**EEF2, Eukaryotic translation elongation factor 2, Sus scrofa**

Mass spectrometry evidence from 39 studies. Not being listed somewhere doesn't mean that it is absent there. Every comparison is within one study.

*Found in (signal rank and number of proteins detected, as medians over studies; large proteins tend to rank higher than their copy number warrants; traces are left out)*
IPEC-J2 cells (Sus scrofa with Salmonella enterica)	no. 4 of 2100 (1 study)
IPEC-J2 cells	no. 6 of 2000 (1 study)
pancreas	no. 42 of 6500 (2 studies, 38 to 47)
peripheral blood mononuclear cells	no. 30 of 2800 (1 study)
pancreatic ductal organoids	no. 71 of 8300 (1 study)
endometrium	no. 56 of 5100 (1 study)
granulosa cells	no. 49 of 3700 (2 studies, 20 to 78)
anterior pituitary cells	no. 87 of 6400 (1 study)
airway leukocytes	no. 55 of 2400 (1 study)
lung lower lobe	no. 69 of 3200 (1 study)
left ventricle	no. 94 of 5000 (1 study)
lung upper lobe	no. 78 of 2900 (1 study)
distal colon	no. 85 of 3200 (1 study)
left atrium	no. 110 of 5200 (1 study)
jejunum	no. 91 of 3500 (1 study)
right ventricle	no. 110 of 5000 (1 study)
right atrium	no. 120 of 5200 (1 study)
ileum	no. 100 of 3300 (1 study)
duodenum	no. 110 of 3500 (1 study)
stomach pylorus	no. 100 of 3000 (1 study)
kidney	no. 110 of 3300 (1 study)
liver	no. 120 of 3700 (2 studies, 95 to 140)
proximal colon	no. 120 of 3500 (1 study)
lung	no. 140 of 4200 (2 studies, 71 to 220)
cecum	no. 130 of 3500 (1 study)
lung	no. 120 of 2800 (2 studies, 38 to 200)
stomach fundus	no. 120 of 2400 (1 study)
cerebral cortex	no. 190 of 4600 (1 study)
longissimus dorsi muscle	no. 200 of 5100 (1 study)
skeletal muscle	no. 140 of 1900 (2 studies, 90 to 180)
artery	no. 160 of 2100 (1 study)
caudate nucleus	no. 260 of 5100 (1 study)
bladder urothelium	no. 84 of 490 (1 study)
heart left ventricle	no. 230 of 2400 (2 studies, 160 to 300)
breast	no. 220 of 2200 (1 study)
fermented sausage (Sus scrofa with Lactococcus lactis)	no. 250 of 1900 (1 study)
articular cartilage	no. 140 of 520 (1 study)
heart	no. 350 of 2400 (1 study)
skeletal muscle	no. 270 of 780 (1 study)
blood plasma	no. 570 of 1000 (1 study)
glomerulus	no. 830 of 1400 (1 study)

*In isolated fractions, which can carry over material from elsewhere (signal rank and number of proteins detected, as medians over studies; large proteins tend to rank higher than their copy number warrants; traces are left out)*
artery, decellularized extracellular matrix	no. 100 of 2400 (1 study)
gastric parietal cells, tubulovesicles	no. 100 of 2400 (1 study)
gastric parietal cells, stimulation-associated vesicles	no. 100 of 2400 (1 study)
liver, microsomes	no. 99 of 1800 (1 study)
kidney, cytosol	no. 150 of 1600 (1 study)
liver, microsomes	no. 160 of 1600 (1 study)
liver, cytosol	no. 150 of 1300 (1 study)
seminal plasma, extracellular vesicles	no. 280 of 1700 (2 studies, 260 to 300)
stomach, decellularized extracellular matrix	no. 180 of 660 (1 study)
breast, decellularized extracellular matrix	no. 320 of 1300 (1 study)

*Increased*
blood plasma of female Yorkshire pigs depleted of abundant proteins, 36 h into the experiment; abdominal sepsis with early APRV vs sham laparotomy: 3.1× (n=4)
longissimus dorsi muscle of large-body Lijiang pigs; 6 months vs 0 months old, large-body Lijiang pigs: 1.5× (n=3)